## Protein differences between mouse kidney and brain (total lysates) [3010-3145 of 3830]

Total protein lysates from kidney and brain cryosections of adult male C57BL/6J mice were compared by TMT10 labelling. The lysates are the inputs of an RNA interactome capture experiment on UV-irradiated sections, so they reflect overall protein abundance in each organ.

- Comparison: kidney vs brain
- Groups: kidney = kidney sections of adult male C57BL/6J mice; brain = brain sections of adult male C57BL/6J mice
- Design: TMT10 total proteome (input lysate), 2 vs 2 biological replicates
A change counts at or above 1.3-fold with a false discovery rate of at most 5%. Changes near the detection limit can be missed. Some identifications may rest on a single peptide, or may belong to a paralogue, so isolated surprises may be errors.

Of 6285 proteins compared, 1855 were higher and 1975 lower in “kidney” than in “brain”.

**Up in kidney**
{"gene": "Pacsin3", "protein name": "Protein kinase C and casein kinase II substrate protein 3", "factor": "1.7×", "consistent replicates": "2/2"}
{"gene": "Rpl27", "protein name": "Large ribosomal subunit protein eL27", "factor": "1.7×", "consistent replicates": "2/2"}
{"gene": "Xdh", "protein name": "Xanthine dehydrogenase/oxidase", "factor": "1.7×", "consistent replicates": "2/2"}
{"gene": "Ddx54", "protein name": "ATP-dependent RNA helicase DDX54", "factor": "1.6×", "consistent replicates": "2/2"}
{"gene": "Cyp2c67", "protein name": "Cytochrome P450, family 2, subfamily c, polypeptide 67", "factor": "1.6×", "consistent replicates": "2/2"}
{"gene": "Hmgcs1", "protein name": "Hydroxymethylglutaryl-CoA synthase, cytoplasmic", "factor": "1.6×", "consistent replicates": "2/2"}
{"gene": "Jup", "protein name": "Junction plakoglobin", "factor": "1.6×", "consistent replicates": "2/2"}
{"gene": "Lonp1", "protein name": "Lon protease homolog, mitochondrial", "factor": "1.6×", "consistent replicates": "2/2"}
{"gene": "Comt", "protein name": "Catechol O-methyltransferase", "factor": "1.6×", "consistent replicates": "2/2"}
{"gene": "Ndufb9", "protein name": "NADH dehydrogenase [ubiquinone] 1 beta subcomplex subunit 9", "factor": "1.6×", "consistent replicates": "2/2"}
{"gene": "E9PW43", "protein name": "Protein Gm10320", "factor": "1.6×", "consistent replicates": "2/2"}
{"gene": "Mrps30", "protein name": "Large ribosomal subunit protein mL65", "factor": "1.6×", "consistent replicates": "2/2"}
{"gene": "Anxa3", "protein name": "Annexin A3", "factor": "1.6×", "consistent replicates": "2/2"}
{"gene": "Nadk2", "protein name": "NAD kinase 2, mitochondrial", "factor": "1.6×", "consistent replicates": "2/2"}
{"gene": "Eefsec", "protein name": "Selenocysteine-specific elongation factor", "factor": "1.6×", "consistent replicates": "2/2"}
{"gene": "Tmed2", "protein name": "Transmembrane emp24 domain trafficking protein 2", "factor": "1.6×", "consistent replicates": "2/2"}
{"gene": "Cope", "protein name": "Coatomer subunit epsilon", "factor": "1.6×", "consistent replicates": "2/2"}
{"gene": "Dgat1", "protein name": "O-acyltransferase", "factor": "1.6×", "consistent replicates": "2/2"}
{"gene": "Atl3", "protein name": "Atlastin-3", "factor": "1.6×", "consistent replicates": "2/2"}
{"gene": "C4b", "protein name": "Complement C4-B", "factor": "1.6×", "consistent replicates": "2/2"}
{"gene": "Mtap", "protein name": "S-methyl-5'-thioadenosine phosphorylase", "factor": "1.6×", "consistent replicates": "2/2"}
{"gene": "Clcc1", "protein name": "Chloride channel CLIC-like 1, isoform CRA_a", "factor": "1.6×", "consistent replicates": "2/2"}
{"gene": "Gulo", "protein name": "L-gulonolactone oxidase", "factor": "1.6×", "consistent replicates": "2/2"}
{"gene": "Tmbim6", "protein name": "Bax inhibitor 1", "factor": "1.6×", "consistent replicates": "2/2"}
{"gene": "Mrpl18", "protein name": "Large ribosomal subunit protein uL18m", "factor": "1.6×", "consistent replicates": "2/2"}
{"gene": "Rbm39", "protein name": "RNA-binding protein 39", "factor": "1.6×", "consistent replicates": "2/2"}
{"gene": "Ankzf1", "protein name": "Ankyrin repeat and zinc finger domain-containing protein 1", "factor": "1.6×", "consistent replicates": "2/2"}
{"gene": "Rps4x", "protein name": "Small ribosomal subunit protein eS4", "factor": "1.6×", "consistent replicates": "2/2"}
{"gene": "Hacd2", "protein name": "Very-long-chain (3R)-3-hydroxyacyl-CoA dehydratase 2", "factor": "1.6×", "consistent replicates": "2/2"}
{"gene": "Kif1c", "protein name": "Kinesin-like protein KIF1C", "factor": "1.6×", "consistent replicates": "2/2"}
{"gene": "Serpinb9", "protein name": "Protein Serpinb9", "factor": "1.6×", "consistent replicates": "2/2"}
{"gene": "Os9", "protein name": "Protein OS-9", "factor": "1.6×", "consistent replicates": "2/2"}
{"gene": "Hmbs", "protein name": "Porphobilinogen deaminase", "factor": "1.6×", "consistent replicates": "2/2"}
{"gene": "Cav2", "protein name": "Caveolin-2", "factor": "1.6×", "consistent replicates": "2/2"}
{"gene": "H2ax", "protein name": "Histone H2AX", "factor": "1.6×", "consistent replicates": "2/2"}
{"gene": "Ppp1r10", "protein name": "Serine/threonine-protein phosphatase 1 regulatory subunit 10", "factor": "1.6×", "consistent replicates": "2/2"}
{"gene": "Fubp3", "protein name": "Far upstream element (FUSE) binding protein 3", "factor": "1.6×", "consistent replicates": "2/2"}
{"gene": "Znf22", "protein name": "Zinc finger protein 22", "factor": "1.6×", "consistent replicates": "2/2"}
{"gene": "Plxdc2", "protein name": "Plexin domain-containing protein 2", "factor": "1.6×", "consistent replicates": "2/2"}
{"gene": "Reep3", "protein name": "Receptor expression-enhancing protein 3", "factor": "1.6×", "consistent replicates": "2/2"}
{"gene": "Erlin2", "protein name": "Erlin-2", "factor": "1.6×", "consistent replicates": "2/2"}
{"gene": "Psme3ip1", "protein name": "PSME3-interacting protein", "factor": "1.6×", "consistent replicates": "2/2"}
{"gene": "Alg5", "protein name": "Dolichyl-phosphate beta-glucosyltransferase", "factor": "1.6×", "consistent replicates": "2/2"}
{"gene": "Ece1", "protein name": "Endothelin-converting enzyme 1", "factor": "1.6×", "consistent replicates": "2/2"}
{"gene": "Srsf11", "protein name": "Protein Srsf11", "factor": "1.6×", "consistent replicates": "2/2"}
{"gene": "Rrp1", "protein name": "Ribosomal RNA processing protein 1 homolog A", "factor": "1.6×", "consistent replicates": "2/2"}
{"gene": "Arf4", "protein name": "ADP-ribosylation factor 4", "factor": "1.6×", "consistent replicates": "2/2"}
{"gene": "Snx18", "protein name": "Sorting nexin", "factor": "1.6×", "consistent replicates": "2/2"}
{"gene": "Pus10", "protein name": "tRNA pseudouridine synthase Pus10", "factor": "1.6×", "consistent replicates": "2/2"}
{"gene": "Igbp1", "protein name": "Immunoglobulin-binding protein 1", "factor": "1.6×", "consistent replicates": "2/2"}
{"gene": "Col4a1", "protein name": "Collagen alpha-1(IV) chain", "factor": "1.6×", "consistent replicates": "2/2"}
{"gene": "Leo1", "protein name": "RNA polymerase-associated protein LEO1", "factor": "1.6×", "consistent replicates": "2/2"}
{"gene": "Rack1", "protein name": "Small ribosomal subunit protein RACK1", "factor": "1.6×", "consistent replicates": "2/2"}
{"gene": "Nceh1", "protein name": "Neutral cholesterol ester hydrolase 1", "factor": "1.6×", "consistent replicates": "2/2"}
{"gene": "Ptges2", "protein name": "Prostaglandin E synthase 2", "factor": "1.6×", "consistent replicates": "2/2"}
{"gene": "Fdxr", "protein name": "NADPH:adrenodoxin oxidoreductase, mitochondrial", "factor": "1.6×", "consistent replicates": "2/2"}
{"gene": "Pdcd4", "protein name": "Programmed cell death protein 4", "factor": "1.6×", "consistent replicates": "2/2"}
{"gene": "Spr", "protein name": "Sepiapterin reductase", "factor": "1.6×", "consistent replicates": "2/2"}
{"gene": "Azgp1", "protein name": "Zinc-alpha-2-glycoprotein", "factor": "1.6×", "consistent replicates": "2/2"}
{"gene": "Pdcd11", "protein name": "Protein RRP5 homolog", "factor": "1.6×", "consistent replicates": "2/2"}
{"gene": "Agt", "protein name": "Angiotensinogen", "factor": "1.6×", "consistent replicates": "2/2"}
{"gene": "Copb2", "protein name": "Coatomer subunit beta'", "factor": "1.6×", "consistent replicates": "2/2"}
{"gene": "M6pr", "protein name": "Cation-dependent mannose-6-phosphate receptor", "factor": "1.6×", "consistent replicates": "2/2"}
{"gene": "Hdac1", "protein name": "Histone deacetylase 1", "factor": "1.6×", "consistent replicates": "2/2"}
{"gene": "Dad1", "protein name": "Dolichyl-diphosphooligosaccharide--protein glycosyltransferase subunit DAD1", "factor": "1.6×", "consistent replicates": "2/2"}
{"gene": "Tcof1", "protein name": "Treacle protein", "factor": "1.6×", "consistent replicates": "2/2"}
{"gene": "Eif3a", "protein name": "Eukaryotic translation initiation factor 3 subunit A", "factor": "1.6×", "consistent replicates": "2/2"}
{"gene": "Poglut3", "protein name": "Protein O-glucosyltransferase 3", "factor": "1.6×", "consistent replicates": "2/2"}

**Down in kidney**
{"gene name": "Pomgnt2", "name": "Protein O-linked-mannose beta-1,4-N-acetylglucosaminyltransferase 2", "factor": "1.9×", "consistent replicates": "2/2"}
{"gene name": "Pten", "name": "Phosphatidylinositol 3,4,5-trisphosphate 3-phosphatase and dual-specificity protein phosphatase PTEN", "factor": "1.9×", "consistent replicates": "2/2"}
{"gene name": "Actr1b", "name": "Beta-centractin", "factor": "1.9×", "consistent replicates": "2/2"}
{"gene name": "Bltp3b", "name": "Bridge-like lipid transfer protein family member 3B", "factor": "1.9×", "consistent replicates": "2/2"}
{"gene name": "Fto", "name": "Alpha-ketoglutarate-dependent dioxygenase FTO", "factor": "1.9×", "consistent replicates": "2/2"}
{"gene name": "Mapk9", "name": "Mitogen-activated protein kinase 9", "factor": "1.9×", "consistent replicates": "2/2"}
{"gene name": "Bbs7", "name": "Bardet-Biedl syndrome 7 protein homolog", "factor": "1.9×", "consistent replicates": "2/2"}
{"gene name": "Ube4b", "name": "Ubiquitin conjugation factor E4 B", "factor": "1.9×", "consistent replicates": "2/2"}
{"gene name": "Pick1", "name": "PRKCA-binding protein", "factor": "1.9×", "consistent replicates": "2/2"}
{"gene name": "Crkl", "name": "Crk-like protein", "factor": "1.9×", "consistent replicates": "2/2"}
{"gene name": "Mb21d2", "name": "MCG125361, isoform CRA_a", "factor": "1.9×", "consistent replicates": "2/2"}
{"gene name": "Slc27a4", "name": "Long-chain fatty acid transport protein 4", "factor": "1.9×", "consistent replicates": "2/2"}
{"gene name": "Tubg1", "name": "Tubulin gamma-1 chain", "factor": "1.9×", "consistent replicates": "2/2"}
{"gene name": "Ugt2b1", "name": "UDP-glucuronosyltransferase", "factor": "1.9×", "consistent replicates": "2/2"}
{"gene name": "Lcmt1", "name": "Protein Lcmt1", "factor": "1.9×", "consistent replicates": "2/2"}
{"gene name": "Rnf141", "name": "MCG121921, isoform CRA_b", "factor": "1.9×", "consistent replicates": "2/2"}
{"gene name": "Hacd3", "name": "Very-long-chain (3R)-3-hydroxyacyl-CoA dehydratase 3", "factor": "1.9×", "consistent replicates": "2/2"}
{"gene name": "Wrnip1", "name": "ATPase WRNIP1", "factor": "1.9×", "consistent replicates": "2/2"}
{"gene name": "Nae1", "name": "NEDD8-activating enzyme E1 regulatory subunit", "factor": "1.9×", "consistent replicates": "2/2"}
{"gene name": "Abcd2", "name": "ATP-binding cassette sub-family D member 2", "factor": "1.9×", "consistent replicates": "2/2"}
{"gene name": "Kras", "name": "GTPase KRas", "factor": "1.9×", "consistent replicates": "2/2"}
{"gene name": "Cops3", "name": "COP9 signalosome complex subunit 3", "factor": "1.9×", "consistent replicates": "2/2"}
{"gene name": "Ttc39c", "name": "RIKEN cDNA 2810439F02", "factor": "1.9×", "consistent replicates": "2/2"}
{"gene name": "Abat", "name": "4-aminobutyrate aminotransferase, mitochondrial", "factor": "1.9×", "consistent replicates": "2/2"}
{"gene name": "Cul4b", "name": "Cullin-4B", "factor": "1.9×", "consistent replicates": "2/2"}
{"gene name": "Arhgef7", "name": "Rho guanine nucleotide exchange factor 7", "factor": "1.9×", "consistent replicates": "2/2"}
{"gene name": "Dbnl", "name": "Drebrin-like protein", "factor": "1.9×", "consistent replicates": "2/2"}
{"gene name": "Gch1", "name": "GTP cyclohydrolase 1", "factor": "1.9×", "consistent replicates": "2/2"}
{"gene name": "Hgs", "name": "Hepatocyte growth factor-regulated tyrosine kinase substrate", "factor": "1.9×", "consistent replicates": "2/2"}
{"gene name": "Pspc1", "name": "Paraspeckle component 1", "factor": "1.9×", "consistent replicates": "2/2"}
{"gene name": "Pja2", "name": "E3 ubiquitin-protein ligase Praja-2", "factor": "1.9×", "consistent replicates": "2/2"}
{"gene name": "Xiap", "name": "E3 ubiquitin-protein ligase XIAP", "factor": "1.9×", "consistent replicates": "2/2"}
{"gene name": "Vapa", "name": "Vesicle-associated membrane protein-associated protein A", "factor": "1.9×", "consistent replicates": "2/2"}
{"gene name": "Lrrc8b", "name": "Volume-regulated anion channel subunit LRRC8B", "factor": "1.9×", "consistent replicates": "2/2"}
{"gene name": "Usp9x", "name": "Ubiquitin carboxyl-terminal hydrolase 9X", "factor": "1.9×", "consistent replicates": "2/2"}
{"gene name": "Ahsa1", "name": "Activator of 90 kDa heat shock protein ATPase homolog 1", "factor": "1.9×", "consistent replicates": "2/2"}
{"gene name": "Slc9a1", "name": "Sodium/hydrogen exchanger", "factor": "1.9×", "consistent replicates": "2/2"}
{"gene name": "Tmx3", "name": "Protein disulfide-isomerase TMX3", "factor": "1.9×", "consistent replicates": "2/2"}
{"gene name": "Pik3c3", "name": "Phosphatidylinositol 3-kinase catalytic subunit type 3", "factor": "1.9×", "consistent replicates": "2/2"}
{"gene name": "Nfat5", "name": "Nuclear factor of activated T-cells 5", "factor": "1.9×", "consistent replicates": "2/2"}
{"gene name": "Prkg1", "name": "cGMP-dependent protein kinase 1", "factor": "1.9×", "consistent replicates": "2/2"}
{"gene name": "Fam120c", "name": "Constitutive coactivator of PPAR-gamma-like protein 2", "factor": "1.9×", "consistent replicates": "2/2"}
{"gene name": "Thop1", "name": "Thimet oligopeptidase", "factor": "1.9×", "consistent replicates": "2/2"}
{"gene name": "Nudcd1", "name": "NudC domain-containing protein 1", "factor": "1.9×", "consistent replicates": "2/2"}
{"gene name": "Ubr1", "name": "E3 ubiquitin-protein ligase UBR1", "factor": "1.9×", "consistent replicates": "2/2"}
{"gene name": "Atp6v1b2", "name": "V-type proton ATPase subunit B, brain isoform", "factor": "1.9×", "consistent replicates": "2/2"}
{"gene name": "Pik3r4", "name": "Phosphoinositide 3-kinase regulatory subunit 4", "factor": "1.9×", "consistent replicates": "2/2"}
{"gene name": "Acvr1", "name": "Activin receptor type-1", "factor": "1.9×", "consistent replicates": "2/2"}
{"gene name": "Cops7a", "name": "COP9 signalosome complex subunit 7a", "factor": "1.9×", "consistent replicates": "2/2"}
{"gene name": "Cpeb2", "name": "Cytoplasmic polyadenylation element-binding protein 2", "factor": "1.9×", "consistent replicates": "2/2"}
{"gene name": "Wdr6", "name": "tRNA (34-2'-O)-methyltransferase regulator WDR6", "factor": "1.9×", "consistent replicates": "2/2"}
{"gene name": "Vps52", "name": "Vacuolar protein sorting-associated protein 52 homolog", "factor": "1.9×", "consistent replicates": "2/2"}
{"gene name": "Sez6l2", "name": "Seizure 6-like protein 2", "factor": "1.9×", "consistent replicates": "2/2"}
{"gene name": "Arrb1", "name": "Beta-arrestin-1", "factor": "1.9×", "consistent replicates": "2/2"}
{"gene name": "Wwox", "name": "WW domain-containing oxidoreductase", "factor": "1.9×", "consistent replicates": "2/2"}
{"gene name": "Epb41l2", "name": "Band 4.1-like protein 2", "factor": "1.9×", "consistent replicates": "2/2"}
{"gene name": "Trappc10", "name": "Trafficking protein particle complex subunit 10", "factor": "1.9×", "consistent replicates": "2/2"}
{"gene name": "Snta1", "name": "Alpha-1-syntrophin", "factor": "1.9×", "consistent replicates": "2/2"}
{"gene name": "Shroom2", "name": "Protein Shroom2", "factor": "1.9×", "consistent replicates": "2/2"}
{"gene name": "Kpnb1", "name": "Importin subunit beta-1", "factor": "1.8×", "consistent replicates": "2/2"}
{"gene name": "Gabarapl2", "name": "Gamma-aminobutyric acid receptor-associated protein-like 2", "factor": "1.8×", "consistent replicates": "2/2"}
{"gene name": "Ctnna3", "name": "Catenin alpha-3", "factor": "1.8×", "consistent replicates": "2/2"}
{"gene name": "Map4k3", "name": "Mitogen-activated protein kinase kinase kinase kinase", "factor": "1.8×", "consistent replicates": "2/2"}
{"gene name": "Vapb", "name": "Vesicle-associated membrane protein, associated protein B and C", "factor": "1.8×", "consistent replicates": "2/2"}
{"gene name": "Csnk2b", "name": "Casein kinase II subunit beta", "factor": "1.8×", "consistent replicates": "2/2"}
{"gene name": "Slc22a23", "name": "Solute carrier family 22 member 23", "factor": "1.8×", "consistent replicates": "2/2"}
{"gene name": "Adarb1", "name": "Double-stranded RNA-specific editase 1", "factor": "1.8×", "consistent replicates": "2/2"}
{"gene name": "Dmtn", "name": "Dematin", "factor": "1.8×", "consistent replicates": "2/2"}